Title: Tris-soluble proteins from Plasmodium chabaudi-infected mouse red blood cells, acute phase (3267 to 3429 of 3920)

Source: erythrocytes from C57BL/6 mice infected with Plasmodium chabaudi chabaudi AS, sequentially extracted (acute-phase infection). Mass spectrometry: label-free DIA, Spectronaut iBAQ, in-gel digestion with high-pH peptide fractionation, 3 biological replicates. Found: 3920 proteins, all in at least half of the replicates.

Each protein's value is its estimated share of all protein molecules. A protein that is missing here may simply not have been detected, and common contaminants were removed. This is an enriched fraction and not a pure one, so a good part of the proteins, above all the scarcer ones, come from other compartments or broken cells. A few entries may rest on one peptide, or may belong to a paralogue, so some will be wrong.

rank	gene_name	protein	organism	amount (ppm)	detected_in	known_location
3267	Cpa4	Carboxypeptidase A4	Mus musculus	1.6	3/3	secreted
3268	Fam20b	Glycosaminoglycan xylosylkinase	Mus musculus	1.6	2/3	Golgi
3269	PCHAS_1434800	multiple RNA-binding domain-containing protein 1, putative	Plasmodium chabaudi	1.6	2/3	
3270	PCHAS_0114700	fam-a protein	Plasmodium chabaudi	1.6	2/3	
3271	Agps	Alkyldihydroxyacetonephosphate synthase, peroxisomal	Mus musculus	1.6	3/3	peroxisome
3272	Glrx	Glutaredoxin-1	Mus musculus	1.6	2/3	cytoplasm
3273	PCHAS_0822400	conserved Plasmodium protein, unknown function	Plasmodium chabaudi	1.6	3/3	
3274	Ptdss2	Phosphatidylserine synthase 2	Mus musculus	1.6	3/3	endoplasmic reticulum and membrane
3275	Bicd2	Protein bicaudal D homolog 2	Mus musculus	1.5	3/3	Golgi and cytoplasm
3276	Marchf8	E3 ubiquitin-protein ligase MARCHF8	Mus musculus	1.5	3/3	Golgi and endoplasmic reticulum
3277	Ddx19a	ATP-dependent RNA helicase DDX19A	Mus musculus	1.5	3/3	cytoplasm and nucleus
3278	Cul4a	Cullin-4A	Mus musculus	1.5	3/3	
3279	Cpped1	Serine/threonine-protein phosphatase CPPED1	Mus musculus	1.5	2/3	cytoplasm
3280	Slc22a23	Solute carrier family 22 member 23	Mus musculus	1.5	2/3	membrane
3281	PCHAS_1338800	RNA 3'-terminal phosphate cyclase-like protein, putative	Plasmodium chabaudi	1.5	3/3	
3282	Tnpo3	Transportin-3	Mus musculus	1.5	3/3	nucleus and cytoplasm
3283	Nherf1	Na(+)/H(+) exchange regulatory cofactor NHE-RF1	Mus musculus	1.5	2/3	cytoplasm and apical cell membrane
3284	Eif2b4	Translation initiation factor eIF2B subunit delta	Mus musculus	1.5	3/3	cytoplasm and cytosol
3285	Grk6	G protein-coupled receptor kinase 6	Mus musculus	1.5	3/3	membrane
3286	Itih4	Inter alpha-trypsin inhibitor, heavy chain 4	Mus musculus	1.5	2/3	secreted
3287	Brox	BRO1 domain-containing protein BROX	Mus musculus	1.5	2/3	nucleus
3288	Mgat1	Alpha-1,3-mannosyl-glycoprotein 2-beta-N-acetylglucosaminyltransferase	Mus musculus	1.5	3/3	Golgi and cytoplasm
3289	PCHAS_1424100	FAD-dependent monooxygenase, putative	Plasmodium chabaudi	1.5	2/3	
3290	PCHAS_1429900	asparagine-rich antigen, putative	Plasmodium chabaudi	1.5	3/3	
3291	Pym1	Partner of Y14 and mago	Mus musculus	1.5	2/3	cytoplasm and nucleus
3292	Skic8	Superkiller complex protein 8	Mus musculus	1.5	3/3	nucleus and cytoplasm
3293	Nmi	N-myc-interactor	Mus musculus	1.5	2/3	cytoplasm and nucleus
3294	PCHAS_1338400	RAP protein, putative	Plasmodium chabaudi	1.5	2/3	
3295	Yipf5	Protein YIPF5	Mus musculus	1.5	3/3	Golgi and cytoplasmic vesicle
3296	Paip1	Polyadenylate-binding protein-interacting protein 1	Mus musculus	1.5	3/3	cytoplasm
3297	Armt1	Damage-control phosphatase ARMT1	Mus musculus	1.5	3/3	
3298	PCHAS_0609500	telomere repeat-binding zinc finger protein, putative	Plasmodium chabaudi	1.5	3/3	
3299	Cep76	Centrosomal protein of 76 kDa	Mus musculus	1.4	2/3	cytoplasm and cytoskeleton
3300	PCHAS_1458300	protein farnesyltransferase subunit alpha, putative	Plasmodium chabaudi	1.4	2/3	
3301	B4galt1	Beta-1,4-galactosyltransferase 1	Mus musculus	1.4	2/3	Golgi and cell membrane
3302	PCHAS_1016100	rRNA (adenosine-2'-O-)-methyltransferase, putative	Plasmodium chabaudi	1.4	3/3	
3303	PCHAS_0622600	conserved Plasmodium protein, unknown function	Plasmodium chabaudi	1.4	2/3	
3304	Xxylt1	Xyloside xylosyltransferase 1	Mus musculus	1.4	2/3	endoplasmic reticulum
3305	Tpst2	Protein-tyrosine sulfotransferase 2	Mus musculus	1.4	3/3	Golgi
3306	PCHAS_0702800	protein farnesyltransferase subunit beta, putative	Plasmodium chabaudi	1.4	3/3	
3307	PCHAS_1436800	aminophospholipid-transporting P-ATPase, putative	Plasmodium chabaudi	1.4	3/3	
3308	PCHAS_0936900	CRA domain-containing protein, putative	Plasmodium chabaudi	1.4	2/3	
3309	PCHAS_1244300	conserved Plasmodium protein, unknown function	Plasmodium chabaudi	1.4	3/3	
3310	Myo6	Unconventional myosin-VI	Mus musculus	1.4	3/3	Golgi and nucleus
3311	Basp1	Brain acid soluble protein 1	Mus musculus	1.4	3/3	cell membrane and cell projection
3312	PCHAS_1329800	conserved Plasmodium protein, unknown function	Plasmodium chabaudi	1.4	3/3	
3313	Nenf	Neudesin	Mus musculus	1.4	2/3	secreted and extracellular space
3314	PCHAS_1220300	cg1 protein, putative	Plasmodium chabaudi	1.4	3/3	
3315	Glg1	Golgi apparatus protein 1	Mus musculus	1.4	2/3	cell membrane and Golgi
3316	Ubp1	Upstream-binding protein 1	Mus musculus	1.4	2/3	nucleus
3317	Pofut2	GDP-fucose protein O-fucosyltransferase 2	Mus musculus	1.4	2/3	endoplasmic reticulum and Golgi
3318	PCHAS_1224800	DnaJ protein, putative	Plasmodium chabaudi	1.4	3/3	
3319	Layn	Layilin	Mus musculus	1.4	3/3	membrane
3320	Eps15l1	Epidermal growth factor receptor substrate 15-like 1	Mus musculus	1.4	2/3	cell membrane and nucleus
3321	PCHAS_1116200	AP-2 complex subunit alpha, putative	Plasmodium chabaudi	1.4	3/3	
3322	PCHAS_1319500	syntaxin-6, putative	Plasmodium chabaudi	1.4	3/3	
3323	PCHAS_0103200	phenylalanine--tRNA ligase, putative	Plasmodium chabaudi	1.4	2/3	
3324	Dhx30	ATP-dependent RNA helicase DHX30	Mus musculus	1.4	3/3	cytoplasm and mitochondrion
3325	PCHAS_1447400	WD repeat-containing protein, putative	Plasmodium chabaudi	1.4	2/3	
3326	Hspbp1	Hsp70-binding protein 1	Mus musculus	1.4	3/3	
3327	PCHAS_1329100	conserved Plasmodium protein, unknown function	Plasmodium chabaudi	1.3	3/3	
3328	PCHAS_1310500	WD repeat-containing protein, putative	Plasmodium chabaudi	1.3	3/3	
3329	Psmb10	Proteasome subunit beta type-10	Mus musculus	1.3	2/3	cytoplasm and nucleus
3330	Fcsk	L-fucose kinase	Mus musculus	1.3	2/3	
3331	PCHAS_0625000	lysophospholipase, putative	Plasmodium chabaudi	1.3	2/3	
3332	Dync1i2	Cytoplasmic dynein 1 intermediate chain 2	Mus musculus	1.3	3/3	cytoplasm and cytoskeleton
3333	PCHAS_0907700	conserved Plasmodium protein, unknown function	Plasmodium chabaudi	1.3	3/3	
3334	PCHAS_0621400	rhoptry-associated leucine zipper-like protein 1, putative	Plasmodium chabaudi	1.3	2/3	
3335	PCHAS_0830750	conserved Plasmodium protein, unknown function	Plasmodium chabaudi	1.3	2/3	
3336	Klc1	Kinesin light chain 1	Mus musculus	1.3	2/3	cell projection and growth cone
3337	PCHAS_0200011	PIR protein	Plasmodium chabaudi	1.3	3/3	
3338	Ctbp1	C-terminal-binding protein 1	Mus musculus	1.3	2/3	cytoplasm and nucleus
3339	Acat2	Acetyl-CoA acetyltransferase, cytosolic	Mus musculus	1.3	2/3	cytoplasm and cytosol
3340	Stx16	Syntaxin-16	Mus musculus	1.3	3/3	Golgi
3341	PCHAS_0303200	repetitive organellar protein, putative	Plasmodium chabaudi	1.3	3/3	
3342	Rabggtb	Geranylgeranyl transferase type-2 subunit beta	Mus musculus	1.3	2/3	
3343	PCHAS_1130400	large subunit rRNA methyltransferase, putative	Plasmodium chabaudi	1.3	2/3	
3344	Me1	NADP-dependent malic enzyme	Mus musculus	1.3	2/3	cytoplasm
3345	PCHAS_0311200	ribosomal protein L12, mitochondrial, putative	Plasmodium chabaudi	1.3	2/3	
3346	PCHAS_0801900	conserved Plasmodium protein, unknown function	Plasmodium chabaudi	1.3	3/3	
3347	PCHAS_0725200	conserved Plasmodium protein, unknown function	Plasmodium chabaudi	1.3	2/3	
3348	Naa15	N-alpha-acetyltransferase 15, NatA auxiliary subunit	Mus musculus	1.3	3/3	cytoplasm and nucleus
3349	PCHAS_1207000	PHD finger protein PHD1, putative	Plasmodium chabaudi	1.3	3/3	
3350	PCHAS_1139700	pre-mRNA-splicing factor ATP-dependent RNA helicase PRP16, putative	Plasmodium chabaudi	1.3	2/3	
3351	PCHAS_1414300	conserved protein, unknown function	Plasmodium chabaudi	1.3	2/3	
3352	Pld3	5'-3' exonuclease PLD3	Mus musculus	1.3	2/3	endoplasmic reticulum and lysosome
3353	PCHAS_1038400	rRNA biogenesis protein RRP5, putative	Plasmodium chabaudi	1.3	2/3	
3354	PCHAS_1433600	serpentine receptor, putative	Plasmodium chabaudi	1.3	3/3	
3355	Psmg1	Proteasome assembly chaperone 1	Mus musculus	1.3	2/3	cytoplasm and endoplasmic reticulum
3356	Lipt1	Lipoyl amidotransferase LIPT1, mitochondrial	Mus musculus	1.3	3/3	mitochondrion
3357	Ube3a	Ubiquitin-protein ligase E3A	Mus musculus	1.3	3/3	cytoplasm and nucleus
3358	Get4	Golgi to ER traffic protein 4 homolog	Mus musculus	1.3	3/3	cytoplasm and cytosol
3359	PCHAS_1453200	conserved protein, unknown function	Plasmodium chabaudi	1.3	3/3	
3360	PCHAS_1007800	methyltransferase, putative	Plasmodium chabaudi	1.3	3/3	
3361	Agfg1	Arf-GAP domain and FG repeat-containing protein 1	Mus musculus	1.3	3/3	nucleus and cytoplasmic vesicle
3362	Mcf2l	Guanine nucleotide exchange factor DBS	Mus musculus	1.3	3/3	cytoplasm and cell membrane
3363	Ceacam1	Cell adhesion molecule CEACAM1	Mus musculus	1.3	3/3	cell membrane and lateral cell membrane
3364	PCHAS_0715000	conserved Plasmodium protein, unknown function	Plasmodium chabaudi	1.2	3/3	
3365	Ccdc22	Coiled-coil domain-containing protein 22	Mus musculus	1.2	2/3	endosome and cytoplasm
3366	PCHAS_1467200	fam-c protein	Plasmodium chabaudi	1.2	3/3	
3367	PCHAS_1332000	YL1 nuclear protein, putative	Plasmodium chabaudi	1.2	2/3	
3368	Dapk2	Death-associated protein kinase 2	Mus musculus	1.2	2/3	cytoplasm and cytoplasmic vesicle
3369	Fcho2	F-BAR domain only protein 2	Mus musculus	1.2	3/3	membrane and clathrin-coated pit
3370	Aak1	AP2-associated protein kinase 1	Mus musculus	1.2	3/3	cell membrane and membrane
3371	Golm1	Golgi membrane protein 1	Mus musculus	1.2	2/3	Golgi
3372	PCHAS_0838100	fam-a protein	Plasmodium chabaudi	1.2	2/3	
3373	Prodh	Proline dehydrogenase 1, mitochondrial	Mus musculus	1.2	2/3	mitochondrion
3374	FRRS1	Ferric-chelate reductase 1	Mus musculus	1.2	2/3	membrane
3375	Gsta4	Glutathione S-transferase A4	Mus musculus	1.2	2/3	cytoplasm
3376	Rbks	Ribokinase	Mus musculus	1.2	2/3	cytoplasm and nucleus
3377	Lrrc8c	Volume-regulated anion channel subunit LRRC8C	Mus musculus	1.2	3/3	cell membrane and endoplasmic reticulum
3378	Ctdspl	CTD small phosphatase-like protein	Mus musculus	1.2	3/3	nucleus
3379	Serpinb10	Serpin B10	Mus musculus	1.2	2/3	nucleus and cytoplasm
3380	Srp54	Signal recognition particle subunit SRP54	Mus musculus	1.2	2/3	nucleus and cytoplasm
3381	Pip4p2	Type 2 phosphatidylinositol 4,5-bisphosphate 4-phosphatase	Mus musculus	1.2	2/3	late endosome membrane and lysosome
3382	PCHAS_0712700	CLPTM1 domain-containing protein, putative	Plasmodium chabaudi	1.2	3/3	
3383	PCHAS_0718600	ATP-dependent RNA helicase DHX36, putative	Plasmodium chabaudi	1.2	2/3	
3384	PCHAS_1113000	secreted ookinete protein, putative	Plasmodium chabaudi	1.2	2/3	
3385	PCHAS_0302800	Plasmodium exported protein, unknown function	Plasmodium chabaudi	1.2	3/3	
3386	PCHAS_1116800	conserved Plasmodium protein, unknown function	Plasmodium chabaudi	1.2	2/3	
3387	Dkc1	H/ACA ribonucleoprotein complex subunit DKC1	Mus musculus	1.2	2/3	nucleus and nucleolus
3388	PCHAS_0304100	Sel1 repeat-containing protein, putative	Plasmodium chabaudi	1.2	3/3	
3389	PCHAS_1209300	DNA2/NAM7 helicase, putative	Plasmodium chabaudi	1.2	3/3	
3390	PCHAS_0622200	tRNAHis guanylyltransferase, putative	Plasmodium chabaudi	1.2	2/3	
3391	PCHAS_1435800	symplekin domain-containing protein, putative	Plasmodium chabaudi	1.2	3/3	
3392	Ampd2	AMP deaminase 2	Mus musculus	1.2	2/3	
3393	Ldhb	L-lactate dehydrogenase B chain	Mus musculus	1.2	3/3	cytoplasm and mitochondrion
3394	Opa3	Optic atrophy 3 protein homolog	Mus musculus	1.2	2/3	mitochondrion
3395	PCHAS_1029400	zinc finger protein, putative	Plasmodium chabaudi	1.2	3/3	
3396	Fam162a	Protein FAM162A	Mus musculus	1.1	2/3	mitochondrion
3397	Yipf4	Protein YIPF4	Mus musculus	1.1	2/3	Golgi
3398	Pgm1	Phosphoglucomutase-1	Mus musculus	1.1	2/3	cytoplasm
3399	PCHAS_0713100	DnaJ protein, putative	Plasmodium chabaudi	1.1	2/3	
3400	PCHAS_0500900	erythrocyte membrane associated protein 1, putative	Plasmodium chabaudi	1.1	2/3	
3401	Lrrc20	Leucine-rich repeat-containing protein 20	Mus musculus	1.1	2/3	
3402	Piezo1	Piezo-type mechanosensitive ion channel component 1	Mus musculus	1.1	3/3	endoplasmic reticulum and cell membrane
3403	PCHAS_1110700	RNA pseudouridylate synthase, putative	Plasmodium chabaudi	1.1	3/3	
3404	Cryz	Quinone oxidoreductase	Mus musculus	1.1	2/3	cytoplasm
3405	Scarf1	Scavenger receptor class F member 1	Mus musculus	1.1	3/3	membrane
3406	Ankfy1	Rabankyrin-5	Mus musculus	1.1	3/3	cytoplasm and endosome membrane
3407	S100a14	Protein S100-A14	Mus musculus	1.1	2/3	cytoplasm
3408	Septin6	Septin-6	Mus musculus	1.1	2/3	cytoplasm and cytoskeleton
3409	Csnk1g1	Casein kinase I isoform gamma-1	Mus musculus	1.1	3/3	cytoplasm
3410	PCHAS_1339100	RAP protein, putative	Plasmodium chabaudi	1.1	2/3	
3411	PCHAS_0518900	U2 snRNA/tRNA pseudouridine synthase, putative	Plasmodium chabaudi	1.1	3/3	
3412	Mto1	5-taurinomethyluridine-[tRNA] synthase subunit MTO1, mitochondrial	Mus musculus	1.1	2/3	mitochondrion
3413	PCHAS_0801200	conserved Plasmodium protein, unknown function	Plasmodium chabaudi	1.1	2/3	
3414	PCHAS_1436500	WD repeat-containing protein, putative	Plasmodium chabaudi	1.1	3/3	
3415	PCHAS_0807400	stomatin-like protein, putative	Plasmodium chabaudi	1.1	3/3	
3416	Ralb	Ras-related protein Ral-B	Mus musculus	1.1	2/3	cell membrane and midbody
3417	PCHAS_0731200	lysophospholipase, putative	Plasmodium chabaudi	1.1	2/3	
3418	PCHAS_1315700	HSP20-like chaperone, putative	Plasmodium chabaudi	1.1	2/3	
3419	Ptprc	Receptor-type tyrosine-protein phosphatase C	Mus musculus	1.1	3/3	cell membrane and membrane raft
3420	PCHAS_1428100	ER membrane protein complex subunit 1, putative	Plasmodium chabaudi	1.1	3/3	
3421	Galnt4	Polypeptide N-acetylgalactosaminyltransferase 4	Mus musculus	1.1	2/3	Golgi
3422	PCHAS_0500100	fam-a protein	Plasmodium chabaudi	1.1	2/3	
3423	PCHAS_0925600	fam-d protein	Plasmodium chabaudi	1.1	3/3	
3424	Selenom	Selenoprotein M	Mus musculus	1.1	3/3	cytoplasm and perinuclear region
3425	Pip4k2b	Phosphatidylinositol 5-phosphate 4-kinase type-2 beta	Mus musculus	1.1	2/3	endoplasmic reticulum and cell membrane
3426	Uba6	Ubiquitin-like modifier-activating enzyme 6	Mus musculus	1.1	2/3	
3427	PCHAS_1000900	lysophospholipase, putative	Plasmodium chabaudi	1	2/3	
3428	Grtp1	Growth hormone-regulated TBC protein 1	Mus musculus	1	3/3	
3429	Tubgcp2	Gamma-tubulin complex component 2	Mus musculus	1	3/3	cytoplasm and cytoskeleton